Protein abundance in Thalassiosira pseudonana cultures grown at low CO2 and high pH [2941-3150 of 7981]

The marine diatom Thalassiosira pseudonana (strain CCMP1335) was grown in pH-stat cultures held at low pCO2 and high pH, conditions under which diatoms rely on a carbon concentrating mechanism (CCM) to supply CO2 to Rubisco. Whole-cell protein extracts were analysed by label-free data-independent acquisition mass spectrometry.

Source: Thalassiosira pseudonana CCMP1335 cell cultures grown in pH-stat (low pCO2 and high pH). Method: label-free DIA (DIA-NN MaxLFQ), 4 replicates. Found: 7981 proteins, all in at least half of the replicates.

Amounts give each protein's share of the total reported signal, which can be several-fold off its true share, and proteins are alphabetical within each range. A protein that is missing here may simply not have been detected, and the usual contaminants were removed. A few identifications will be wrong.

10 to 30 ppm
ADH2 (Alcohol dehydrogenase); atpF2 (ATP synthase subunit b', chloroplastic); CAP1 (Structural maintenance of chromosomes protein); CAT1_2 (Carnitine acetyl transferase); CTL1 (Carnitine/acylcarnitine translocase); CYN (Cyanate hydratase); ELO3 (Elongation of fatty acids protein); FAH1 (Fatty acid hydroxylase, cytochrome P450); GLK1 (Glucokinase); K7NFG2 (glutathione gamma-glutamylcysteinyltransferase); LASPO (L-aspartate oxidase); Lhcr11 (Fucoxanthin chlorophyll a/c light-harvesting protein); MCM1 (Probable methylmalonyl-coa mutase); RecA_1 (Uncharacterized protein); RS21 (40S ribosomal protein S21).
THAPSDRAFT_10424 (Uncharacterized protein); THAPSDRAFT_10628 (NAD(P)-binding domain-containing protein); THAPSDRAFT_11085 (Uncharacterized protein); THAPSDRAFT_11182 (3-hyroxyacyl CoA dehydrogenase); THAPSDRAFT_11214 (Uncharacterized protein); THAPSDRAFT_11265 (Uncharacterized protein); THAPSDRAFT_1165 (Inosine triphosphate pyrophosphatase); THAPSDRAFT_12061 (Metallo-beta-lactamase domain-containing protein); THAPSDRAFT_12116 (HSF-type DNA-binding domain-containing protein); THAPSDRAFT_1248 (Uncharacterized protein); THAPSDRAFT_12960 (Vacuolar protein 14 C-terminal Fig4-binding domain-containing protein); THAPSDRAFT_13551 (ABC transporter domain-containing protein); THAPSDRAFT_14109 (Uncharacterized protein); THAPSDRAFT_1417 (GPR180/TMEM145 transmembrane domain-containing protein); THAPSDRAFT_14923 (HotDog ACOT-type domain-containing protein).
THAPSDRAFT_1554 (glucan endo-1,3-beta-D-glucosidase); THAPSDRAFT_15972 (RRM domain-containing protein); THAPSDRAFT_1644 (Protein kinase domain-containing protein); THAPSDRAFT_1680 (Uncharacterized protein); THAPSDRAFT_16947 (ATP-dependent RNA helicase); THAPSDRAFT_17623 (uroporphyrinogen-III C-methyltransferase); THAPSDRAFT_18351 (Septum formation protein Maf); THAPSDRAFT_1849 (Protein kinase domain-containing protein); THAPSDRAFT_18662 (Adenylate kinase); THAPSDRAFT_18841 (RRM domain-containing protein); THAPSDRAFT_19058 (Phosphatidate cytidylyltransferase); THAPSDRAFT_19351 (Protein phosphatase 1 regulatory subunit 7); THAPSDRAFT_19374 (Nuclear cap-binding protein subunit 2); THAPSDRAFT_2022 (Helicase-associated domain-containing protein); THAPSDRAFT_20569 (N-acetyltransferase domain-containing protein).
THAPSDRAFT_20795 (SCP domain-containing protein); THAPSDRAFT_20932 (Uncharacterized protein); THAPSDRAFT_20985 (CCAAT-binding factor domain-containing protein); THAPSDRAFT_21025 (Uncharacterized protein); THAPSDRAFT_21082 (Bifunctional lysine-specific demethylase and histidyl-hydroxylase); THAPSDRAFT_21130 (SET domain-containing protein); THAPSDRAFT_21239 (DOMON domain-containing protein); THAPSDRAFT_21245 (Calcineurin-like phosphoesterase domain-containing protein); THAPSDRAFT_21260 (Uncharacterized protein); THAPSDRAFT_2132 (AAA+ ATPase domain-containing protein); THAPSDRAFT_21568 (Uncharacterized protein); THAPSDRAFT_21791 (Nuclear pore complex protein Nup85); THAPSDRAFT_21951 (SSD domain-containing protein); THAPSDRAFT_22204 (Uncharacterized protein); THAPSDRAFT_22212 (ESF1 RRM domain-containing protein).
THAPSDRAFT_22245 (SPX domain-containing protein); THAPSDRAFT_22249 (ATP synthase mitochondrial F1 complex assembly factor 2); THAPSDRAFT_22265 (Conserved oligomeric Golgi complex subunit 5 helical domain-containing protein); THAPSDRAFT_22348 (Uncharacterized protein); THAPSDRAFT_22498 (Uncharacterized protein); THAPSDRAFT_22577 (Conserved oligomeric Golgi complex subunit 1); THAPSDRAFT_22624 (Uncharacterized protein); THAPSDRAFT_22713 (Bacterial surface antigen (D15) domain-containing protein); THAPSDRAFT_22790 (SET domain-containing protein); THAPSDRAFT_22848 (Histidine kinase); THAPSDRAFT_22855 (Chitin-binding type-2 domain-containing protein); THAPSDRAFT_22931 (Digalactosyldiacylglycerol synthase); THAPSDRAFT_23044 (Uncharacterized protein); THAPSDRAFT_23240 (Uncharacterized protein); THAPSDRAFT_2352 (Adaptor protein ClpS core domain-containing protein).
THAPSDRAFT_23698 (Uncharacterized protein); THAPSDRAFT_23786 (Uncharacterized protein); THAPSDRAFT_24015 (Nucleolar 27S pre-rRNA processing Urb2/Npa2 C-terminal domain-containing protein); THAPSDRAFT_24126 (DNA replication complex GINS protein PSF2 N-terminal domain-containing protein); THAPSDRAFT_24155 (ethanolamine kinase); THAPSDRAFT_24217 (SAP domain-containing protein); THAPSDRAFT_24309 (PsbP C-terminal domain-containing protein); THAPSDRAFT_24486 (Uncharacterized protein); THAPSDRAFT_2465 (Uncharacterized protein); THAPSDRAFT_24671 (Glucosidase 2 subunit beta); THAPSDRAFT_24712 (Uncharacterized protein); THAPSDRAFT_24767 (Nucleotide-diphospho-sugar transferase domain-containing protein); THAPSDRAFT_24786 (MBD domain-containing protein); THAPSDRAFT_24980 (Uncharacterized protein); THAPSDRAFT_25019 (Uncharacterized protein).
THAPSDRAFT_25252 (Lon N-terminal domain-containing protein); THAPSDRAFT_25547 (Uncharacterized protein); THAPSDRAFT_25560 (Pseudouridine synthase RsuA/RluA-like domain-containing protein); THAPSDRAFT_25575 (HTTM-like domain-containing protein); THAPSDRAFT_260744 (Adenosylmehtionine-8-amino-7-oxononanoate aminotransferase); THAPSDRAFT_261566 (BUD13 homolog); THAPSDRAFT_261582 (Glutathione s-transferase); THAPSDRAFT_262193 (FHA domain-containing protein); THAPSDRAFT_262272 (Oxidoreductase); THAPSDRAFT_262431 (Alpha/beta hydrolase fold-3 domain-containing protein); THAPSDRAFT_262722 (RNA helicase); THAPSDRAFT_263489 (Platelet-activating factor acetylhydrolase beta subunit-like protein); THAPSDRAFT_2645 (Uncharacterized protein); THAPSDRAFT_268084 (SKI-interacting protein SKIP SNW domain-containing protein); THAPSDRAFT_268314 (Uncharacterized protein).
THAPSDRAFT_268655 (Histone deacetylase 1 HDAC Hda1p); THAPSDRAFT_268689 (Potential RNA bindin g protein); THAPSDRAFT_268830 (Glycosyl transferase CAP10 domain-containing protein); THAPSDRAFT_26931 (GTP cyclohydrolase 1); THAPSDRAFT_269341 (SGS domain-containing protein); THAPSDRAFT_269515 (WD40-repeat protein); THAPSDRAFT_269541 (Peptidase of the M20/M25/M40 family); THAPSDRAFT_269752 (Uncharacterized protein); THAPSDRAFT_270023 (Nuclear migration protein nudC); THAPSDRAFT_27003 (Methionine aminopeptidase); THAPSDRAFT_270291 (Glutaredoxin domain-containing protein); THAPSDRAFT_2799 (Uncharacterized protein); THAPSDRAFT_28100 (3,4-dihydroxy-2-butanone 4-phosphate synthase); THAPSDRAFT_2844 (Uncharacterized protein); THAPSDRAFT_29496 (Protein kinase domain-containing protein).
THAPSDRAFT_29789 (Thioredoxin domain-containing protein); THAPSDRAFT_29936 (DNA replication licensing factor MCM2); THAPSDRAFT_3058 (Uncharacterized protein); THAPSDRAFT_3098 (PUA domain-containing protein); THAPSDRAFT_3119 (Small VCP/p97-interacting protein); THAPSDRAFT_32273 (PCI domain-containing protein); THAPSDRAFT_32319 (Imp-gmp specific 5' nucleotidase); THAPSDRAFT_32374 (Uncharacterized protein); THAPSDRAFT_32744 (RNB domain-containing protein); THAPSDRAFT_33092 (FHA domain-containing protein); THAPSDRAFT_3318 (Uncharacterized protein); THAPSDRAFT_33231 (Uncharacterized protein); THAPSDRAFT_33256 (Anion transporting ATPase); THAPSDRAFT_33619 (GTP cyclohydrolase II); THAPSDRAFT_3418 (Uncharacterized protein).
THAPSDRAFT_34442 (Cyclic nucleotide-binding domain-containing protein); THAPSDRAFT_34511 (Probable enoyl-CoA hydratase, mitochondrial); THAPSDRAFT_34881 (BRCT domain-containing protein); THAPSDRAFT_3607 (GCK domain-containing protein); THAPSDRAFT_36322 (Uncharacterized protein); THAPSDRAFT_36372 (non-specific serine/threonine protein kinase); THAPSDRAFT_36438 (Single-stranded DNA-binding protein); THAPSDRAFT_37127 (Alpha-glucosidase); THAPSDRAFT_37374 (tRNA pseudouridine(55) synthase); THAPSDRAFT_38270 (Uncharacterized protein); THAPSDRAFT_3853 (PH domain-containing protein); THAPSDRAFT_38827 (CarD-like/TRCF RNAP-interacting domain-containing protein); THAPSDRAFT_39225 (Uncharacterized protein); THAPSDRAFT_39232 (protein-serine/threonine phosphatase); THAPSDRAFT_3924 (Uncharacterized protein).
THAPSDRAFT_4070 (Isochorismatase-like domain-containing protein); THAPSDRAFT_41166 (uridine/cytidine kinase); THAPSDRAFT_41505 (Glycerol-3-phosphate dehydrogenase, mitochondrial); THAPSDRAFT_42620 (Probable cytosolic iron-sulfur protein assembly protein CIAO1 homolog); THAPSDRAFT_4340 (K Homology domain-containing protein); THAPSDRAFT_4353 (O-fucosyltransferase family protein); THAPSDRAFT_4540 (Uncharacterized protein); THAPSDRAFT_4900 (Uncharacterized protein); THAPSDRAFT_5001 (Uncharacterized protein); THAPSDRAFT_5036 (ubiquitinyl hydrolase 1); THAPSDRAFT_5080 (6-phosphogluconolactonase); THAPSDRAFT_5105 (Plastid lipid-associated protein/fibrillin conserved domain-containing protein); THAPSDRAFT_5287 (Uncharacterized protein); THAPSDRAFT_5308 (Uncharacterized protein); THAPSDRAFT_5370 (Peptidase M11 gametolysin domain-containing protein).
THAPSDRAFT_5552 (Uncharacterized protein); THAPSDRAFT_5907 (Pentacotripeptide-repeat region of PRORP domain-containing protein); THAPSDRAFT_6086 (TATA element modulatory factor 1 TATA binding domain-containing protein); THAPSDRAFT_6592 (Diphthine--ammonia ligase); THAPSDRAFT_750 (Vacuolar protein sorting Vps45); THAPSDRAFT_7506 (NEDD8-activating enzyme E1 catalytic subunit); THAPSDRAFT_780 (UDP galactopyranose mutase); THAPSDRAFT_7902 (Coiled-coil domain-containing protein 12); THAPSDRAFT_8121 (Nudix hydrolase domain-containing protein); THAPSDRAFT_8449 (Uncharacterized protein); THAPSDRAFT_8527 (TFA2 Winged helix domain-containing protein); THAPSDRAFT_8703 (Myo-inositol 2-dehydrogenase); THAPSDRAFT_9049 (Uncharacterized protein); THAPSDRAFT_9061 (Uncharacterized protein); THAPSDRAFT_928 (Acyltransferase).
THAPSDRAFT_9404 (Uncharacterized protein); THAPSDRAFT_9443 (PA domain-containing protein); THAPSDRAFT_9741 (Crossover junction endonuclease MUS81-like HHH domain-containing protein); THAPSDRAFT_9754 (PROP1-like PPR domain-containing protein); THAPSDRAFT_9764 (L domain-like protein); THAPSDRAFT_9922 (Glycosyltransferase 61 catalytic domain-containing protein); THAPSDRAFT_bd1193 (Uncharacterized protein); THAPSDRAFT_bd1662 (Sodium/potassium/calcium exchange protein); THAPSDRAFT_bd1876 (Uncharacterized protein); THAPSDRAFT_bd879 (Uncharacterized protein); THAPS_10774 (Uncharacterized protein); THAPS_23369 (Methyltransferase domain-containing protein); THAPS_23388 (ER membrane protein complex subunit 3); THAPS_23497 (Uncharacterized protein); THAPS_23545 (J domain-containing protein).
THAPS_23561 (Uncharacterized protein); THAPS_23641 (Uncharacterized protein); THAPS_25439 (Uncharacterized protein); THAPS_263121 (Leishmanolysin-like peptidase); THAPS_263313 (Leishmanolysin-like peptidase); THAPS_269258 (Uncharacterized protein); THAPS_269307 (Uncharacterized protein); THAPS_35745 (GPI-anchor transamidase); THAPS_6711 (Uncharacterized protein); THAPS_6883 (USP domain-containing protein); THAPS_6896 (Chalcone isomerase domain-containing protein); THAPS_6961 (protein-serine/threonine phosphatase); THAPS_7160 (Uncharacterized protein); THAPS_7230 (SMP-30/Gluconolactonase/LRE-like region domain-containing protein); THAPS_7253 (DNA-directed RNA polymerase III subunit).